# Bacillus subtilis ydaT – Uncharacterized protein YdaT

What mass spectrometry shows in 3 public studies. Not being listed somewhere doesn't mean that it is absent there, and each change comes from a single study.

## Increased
3% ethanol (60 min) vs untreated — Bacillus subtilis PY79 wild-type cells — quantified only in WT ethanol (n=3)
3% ethanol (60 min) vs untreated, in stressosome deletion strain — Bacillus subtilis PY79 cells with clean deletion of rsbRA-rsbS and all other stressosome components — quantified only in Deletion ethanol (n=3)
3% ethanol (60 min) vs untreated, in rsbRA/rsbS stop-codon strain — Bacillus subtilis PY79 cells with stop codons in rsbRA and rsbS and deletion of other stressosome components — quantified only in Stop ethanol (n=3)
15 min at 54 °C vs before heat shock, ymcA deletion — Bacillus subtilis cultures grown in LB medium at 37 °C — 11-fold (n=3)
60 min at 54 °C vs before heat shock, ymcA deletion — Bacillus subtilis cultures grown in LB medium at 37 °C — 8-fold (n=3)

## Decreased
32 h vs 8 h of biofilm growth — pellicle biofilm of Bacillus subtilis NCIB 3610 — 6.3-fold (n=3)